Title: Ttyh3, Protein tweety homolog 3 in Mus musculus

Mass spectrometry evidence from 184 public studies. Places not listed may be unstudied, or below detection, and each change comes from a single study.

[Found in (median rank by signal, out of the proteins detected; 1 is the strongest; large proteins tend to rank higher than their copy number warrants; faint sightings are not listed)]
mast cells | no. 800 of 6600 (1 study)
primary neurons | no. 1500 of 9200 (1 study)
cultured hippocampal neurons | no. 1200 of 4400 (1 study)
dentate gyrus | no. 1200 of 4700 (1 study)
Neuro-2a cells | no. 1500 of 6900 (3 studies, 990 to 3600)
hippocampal neurons | no. 1600 of 7300 (2 studies, 910 to 2300)
cortical neurons | no. 1500 of 4900 (9 studies, middle half 920 to 2200)
lymph node fibroblastic reticular cells | no. 1200 of 2800 (1 study)
cortex | no. 1800 of 5400 (2 studies, 870 to 2700)
iKras PDAC cells | no. 1800 of 5100 (1 study)
mixed forebrain culture | no. 1600 of 3300 (1 study)
neural stem cells | no. 2200 of 6500 (2 studies)
3T3-L1 adipocytes | no. 1500 of 3000 (1 study)
GT1-7 cells | no. 1700 of 3700 (1 study)
oocytes | no. 1700 of 3600 (2 studies, 1700 to 1800)
cerebral cortex | no. 2300 of 6500 (10 studies, middle half 2100 to 3300)
full-grown oocytes | no. 1900 of 4200 (1 study)
hippocampus | no. 2100 of 5000 (23 studies, middle half 1800 to 2800)
podocytes | no. 2600 of 7400 (1 study)
fibroblasts | no. 2800 of 7900 (1 study)
nucleus accumbens | no. 2300 of 5400 (1 study)
cortico-hippocampal neurons | no. 2000 of 3800 (1 study)
cortical cultures | no. 2100 of 4200 (1 study)
cortical cultures (Mus musculus with Human alphaherpesvirus 1) | no. 2100 of 4100 (1 study)
cortical neurons (Mus musculus with West Nile virus) | no. 2300 of 4800 (1 study)
hematopoietic progenitor cells | no. 2700 of 6600 (1 study)
brain | no. 2600 of 5900 (28 studies, middle half 2200 to 3300)
striatum | no. 2700 of 6100 (6 studies, 2200 to 4000)
corpus callosum | no. 2500 of 5100 (2 studies, 2200 to 2900)
Hoxb8-derived neutrophils | no. 2200 of 3900 (1 study)
pelvis | no. 2800 of 6100 (1 study)
small intestine | no. 3100 of 6900 (1 study)
retina | no. 2900 of 5900 (4 studies, 2600 to 4300)
Th17 cells | no. 2900 of 6000 (1 study)
MEF cells | no. 2700 of 5100 (1 study)
NIH-3T3 cells | no. 2800 of 5500 (2 studies, 2300 to 3300)
immortalized bone marrow-derived macrophages | no. 3000 of 6300 (1 study)
kidney glomerulus | no. 3600 of 8800 (1 study)
prefrontal cortex | no. 3000 of 6200 (3 studies, 2000 to 3900)
hepatoma cells | no. 3600 of 8600 (1 study)
astrocytes | no. 3300 of 6800 (2 studies, 2000 to 4600)
thalamus | no. 3900 of 8800 (1 study)
frontal cortex | no. 3100 of 5400 (2 studies, 2600 to 3600)
olfactory bulb | no. 3100 of 5200 (2 studies, 2400 to 3700)
Hoxb8 progenitor cells | no. 3000 of 4800 (1 study)
T-cell blasts | no. 2800 of 4100 (1 study)
NSC-34 cells | no. 3500 of 6300 (1 study)
hypothalamus | no. 3800 of 7100 (3 studies, 1900 to 4000)
tenocytes | no. 3500 of 6200 (1 study)
cerebellum | no. 3600 of 6500 (4 studies, 1500 to 4200)
spinal cord stem cell cultures | no. 3200 of 4900 (1 study)
bone marrow-derived macrophages | no. 3800 of 7000 (4 studies, 2200 to 4700)
lung | no. 3900 of 7400 (2 studies, 3200 to 4600)
naive CD4+ T cells | no. 3100 of 4500 (1 study)
mini-oocytes | no. 3700 of 6000 (1 study)
embryonic cerebral cortex | no. 3700 of 6200 (2 studies, 3200 to 4200)
pancreatic cancer cells | no. 4100 of 7100 (1 study)
ileum | no. 3900 of 6100 (1 study)
posterior presomitic mesoderm | no. 4400 of 7800 (1 study)
MutuDC cells | no. 3600 of 5200 (1 study)
skin fibroblasts | no. 3700 of 5400 (1 study)
anterior presomitic mesoderm | no. 4500 of 7800 (1 study)
C2C12 cells | no. 4400 of 7200 (1 study)
somites | no. 4500 of 7800 (1 study)
microglia | no. 4000 of 6000 (2 studies, 3800 to 4200)
embryonic fibroblasts | no. 4200 of 6400 (3 studies, 2800 to 4300)
J774A.1 cells | no. 4100 of 5900 (1 study)
kidney | no. 4600 of 6800 (3 studies, 3800 to 5500)
liver | no. 5800 of 11000 (1 study)
B cells | no. 4900 of 7200 (2 studies, 4800 to 5000)
activated B cells | no. 5200 of 7800 (2 studies, 4500 to 5900)
Hepa 1-6 cells | no. 5400 of 7800 (1 study)
spinal cord macrophages | no. 5700 of 8400 (1 study)
glomeruli | no. 6700 of 9700 (1 study)

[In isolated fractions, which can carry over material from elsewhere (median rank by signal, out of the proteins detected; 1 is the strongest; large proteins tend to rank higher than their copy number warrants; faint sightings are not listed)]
MC3T3-E1 cells, matrix vesicles | no. 130 of 1600 (1 study)
cytotoxic T cells, extracellular vesicles | no. 190 of 1500 (1 study)
B16-F1R2 cells, extracellular vesicles | no. 270 of 1500 (1 study)
T-cell blasts, exosomes | no. 430 of 3100 (1 study)
B16-F10 cells, extracellular vesicles | no. 360 of 1500 (1 study)
B16-F1 cells, extracellular vesicles | no. 370 of 1500 (1 study)
SCLC cells, extracellular vesicles | no. 490 of 2300 (1 study)
brain endothelial cells, extracellular vesicles | no. 760 of 4900 (1 study)
cortical neuron neurites, neurites | no. 780 of 4500 (1 study)
prefrontal cortex, synaptic membranes | no. 700 of 3100 (1 study)
hippocampus, synaptic membranes | no. 800 of 2900 (1 study)
dermal microvascular endothelial cells, extracellular vesicles | no. 860 of 3300 (1 study)
cortical neuron soma, soma | no. 1200 of 5800 (1 study)
brain, membranes | no. 1200 of 4300 (2 studies, 1000 to 1300)
cerebral cortex, synaptosomes | no. 1600 of 6400 (2 studies, 1400 to 1800)
hippocampus, synaptosomes | no. 1600 of 6600 (2 studies, 1400 to 1700)
striatum, synaptosomes | no. 2200 of 7800 (1 study)

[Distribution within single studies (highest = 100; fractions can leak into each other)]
brain 100, kidney 22, liver 20
brain 100, lung 14, bone marrow 9, spleen 8, down to large intestine 7
fractions of 4T1 cells: small extracellular vesicles 100, motile vesicles 6, blebbisomes 2, 2800 g pellet 2, down to large extracellular vesicles 1

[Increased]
Lactobacillus reuteri lysate vs untreated, day 8 of differentiation, in 3T3-L1 adipocytes differentiated in culture: 1.6x (n=4)
anti-CD40 + IL-4 (40 h) vs naive, in B cells purified from lymph nodes of adult C57BL/6 mice: 1.6x (n=3)
Compound 27 Elovl1 inhibitor (5 days) vs vehicle, in cytoplasmic fraction of bone marrow cells from INR leukemic mice co-cultured with bone marrow endothelial cells: 2.4x (n=3)
Compound 27 Elovl1 inhibitor (7 days) vs vehicle, in membrane fraction of bone marrow cells from INR leukemic mice co-cultured with bone marrow endothelial cells: 2.8x (n=3)
4 weeks vs 1 week of age, in brain of C57BL/6J mice: 1.8x (n=9)
Zbed6 knockout vs wild type, in C2C12 mouse myoblast cells: 2.1x
FOXK1 overexpression vs empty vector, both activated with CD3/CD28 for 48 h, in primary CD4+ T cells from mice transduced with a Foxk1 vector vs primary CD4+ T cells from mice transduced with an empty vector: 2x (n=4)
CD3/CD28 stimulation for 48 h vs not stimulated, Foxk1 knockout, in CD8+ T cells from wild-type mice: 1.8x (n=4)
wild-type C. rodentium-attached cells (6 dpi) vs uninfected, in EpCAM+ colonic epithelial cells sorted from distal colon of C57BL/6 mice: 1.3x (n=3)
CRM12 C. rodentium-attached cells (6 dpi) vs uninfected, in EpCAM+ colonic epithelial cells sorted from distal colon of C57BL/6 mice: 1.4x (n=3)
IgE and IL-4 vs untreated, in cultured primary mouse mast cells: 1.7x (n=4)
Cln3Δex7/8 homozygous vs control, at 3 months of age, in acutely isolated (CD11b MACS) microglia from mice: 13x (n=5)
Cln3Δex7/8 homozygous vs control, at 12 months of age, in acutely isolated (CD11b MACS) microglia from mice: 27x (n=4)
bafilomycin A1 vs mock, in MutuDC dendritic cell line from mouse: 1.8x (n=3)
cerulein-induced acute pancreatitis vs sham, in pancreas of mice: 1.7x (n=6)

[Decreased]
Eif4a1 knockout vs wild type, in splenic B cells from Cd23-cre mice activated for 24 h on CD40L-expressing feeder cells with IL-4: 2.4x (n=3)
activated vs naive, in primary B cells from mouse lymph nodes: 2.3x (n=3)
Usp30 knockout vs wild type, IL-2 maintained, in in vitro activated cytotoxic T lymphocytes from mouse, maintained in IL-2: 1.7x (n=4)
day 3 vs day 0 of reprogramming, CYLD-deficient, in mouse embryonic fibroblasts and early iPSC colonies during reprogramming with Yamanaka factors: 1.7x (n=3)
Ctu1 knockout vs control, both with 50 nM rapamycin, in mouse EPP2 pancreatic cancer cells with doxycycline-induced Cas9: 1.6x (n=5)
Kras G12D induction (doxycycline 24 h) vs uninduced, in organic phase (non-RNA-bound) protein fraction (OOPS) of mouse iKras pancreatic ductal adenocarcinoma cells: 2.1x (n=8)
LPS (24 h) vs untreated, in wild type cells, in immortalized adult-derived mouse microglial (IMG) cells: 2x (n=3)
LPS (24 h) vs untreated, in Kdm5b knockout cells, in immortalized adult-derived mouse microglial (IMG) cells: 1.8x (n=3)
Coxiella burnetii infection vs uninfected, in extracellular vesicles from J774 mouse macrophage cultures: 3.5x
Slc33a1 knockout with empty vector vs Slc33a1 cDNA add-back, in Slc33a1 knockout KPK mouse lung cancer cells: 1.9x (n=3)
low arginine vs normal arginine medium, both with DMSO, in mouse MBEC4 brain microvascular endothelial cells: 1.9x (n=3)
low arginine vs normal arginine medium, both with GCN2iB, in mouse MBEC4 brain microvascular endothelial cells: 2.5x (n=3)
Ndufs4 knockout vs non-targeting control, in allograft tumors of mouse melanoma cells grown in C57BL/6 mice: 1.5x (n=4)
4F mini-oocytes (day 21) vs in vivo fully grown oocytes, in oocyte-like cells (mini-oocytes) induced in culture from mouse embryonic stem cells vs fully grown oocytes collected from ovaries of mice: 3.8x (n=3)
8F mini-oocytes (day 21) vs in vivo fully grown oocytes, in oocyte-like cells (mini-oocytes) induced in culture from mouse embryonic stem cells vs fully grown oocytes collected from ovaries of mice: 4.8x (n=3)
24 h 2D culture of primary hepatocytes vs whole liver, in primary hepatocytes isolated from liver of adult male C57BL/6NTac mice and 2D-cultured vs liver of adult male C57BL/6NTac mice: quantified only in Liver (n=8)

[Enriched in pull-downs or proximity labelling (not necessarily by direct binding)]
LysoTag lysosome IP vs mock IP, wild-type VPS35, in anti-HA pull-downs from immortalized mouse embryonic fibroblasts: 35x (n=6)
LysoTag lysosome IP vs mock IP, VPS35 D620N, in anti-HA pull-downs from immortalized mouse embryonic fibroblasts: 26x (n=6)
LysoTag lysosome IP vs mock IP, in anti-HA pull-downs from homozygous VPS35 D620N knock-in mouse embryonic fibroblasts: 12x (n=6)
PSD95-TurboID in stratum radiatum vs control TurboID, in biotinylated proteins captured from hippocampal CA1 of mice: 2.9x (n=4)
TMEM192-3xHA anti-HA LysoIP vs untagged background, cells without human APOE, in anti-HA lysosome immunoprecipitates from mouse Neuro-2a neuroblastoma cells: 64x (n=3)
TMEM192-3xHA anti-HA LysoIP vs untagged background, cells expressing human APOE3, in anti-HA lysosome immunoprecipitates from mouse Neuro-2a neuroblastoma cells: 68x (n=3)
TMEM192-3xHA anti-HA LysoIP vs untagged background, cells expressing human APOE4, in anti-HA lysosome immunoprecipitates from mouse Neuro-2a neuroblastoma cells: 76x (n=3)
APEX2 labeling vs APEX2-negative control, in streptavidin pull-downs from ventral midbrain of adult mice with APEX2 expressed in dopaminergic neurons: quantified only in VM APEX2 (n=4)

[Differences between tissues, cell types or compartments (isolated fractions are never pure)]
big EVs vs small EVs, in Mus musculus 4T1 cells: quantified only in small EVs (n=3)
MoVes vs small EVs, in extracellular vesicles from mouse 4T1 breast cancer cells: 15x lower (n=3)
MoVes vs large EVs, in extracellular vesicles from mouse 4T1 breast cancer cells: 4.4x higher (n=3)
brain capillary fraction vs whole brain lysate, in Mus musculus: 2.3x lower (n=4)
isolated brain endothelial cells vs full brain tissue, in Mus musculus: 5x lower (n=4)
cerebellum vs hippocampus, males, in Mus musculus synaptic membranes: 2.1x lower (n=4)
cerebellum vs frontal cortex, in Mus musculus: 1.9x lower (n=8)
dorsal spinal cord vs dorsal root ganglia, in Mus musculus: quantified only in Spinal cord (n=6)
kidney vs brain, in Mus musculus: 2.1x lower (n=2)
kidney vs brain, in Mus musculus: 4.5x lower (n=2)
liver vs brain, in Mus musculus: 3.9x lower (n=2)
liver vs brain, in Mus musculus: 5x lower (n=2)
nucleus vs cytosol, in mouse neural stem cells: 1.6x higher (n=4)
TIS vs parental cell lysate, in Mus musculus T-cell blasts: 5.9x higher (n=3)
exosomes vs parental cell lysate, in Mus musculus T-cell blasts: 62x higher (n=3)
TIS vs parental cell lysate, in Mus musculus T-cell blasts: 7.4x higher (n=3)
exosomes vs parental cell lysate, in Mus musculus T-cell blasts: 17x higher (n=3)

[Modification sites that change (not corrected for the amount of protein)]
S519 phosphorylation (Q6P5F7): 72 h of epiblast-like cell induction vs untreated, in mouse embryonic stem cells (E14TG2a) differentiated towards epiblast-like cells: 2.6x higher (n=4)
S522 phosphorylation (Q6P5F7): TrkC D240A;D242A knock-in vs wild type, in cortex of 4-6 week-old mice: 1.5x lower (n=4)
S522 phosphorylation (Q6P5F7): 72 h of epiblast-like cell induction vs untreated, in mouse embryonic stem cells (E14TG2a) differentiated towards epiblast-like cells: 3.5x higher (n=4)
Y509 phosphotyrosine (Q6P5F7): Fgfr2 lacking exon 18 vs full-length Fgfr2, in mouse NMuMG mammary epithelial cells stably expressing the indicated construct: 1.6x lower (n=3)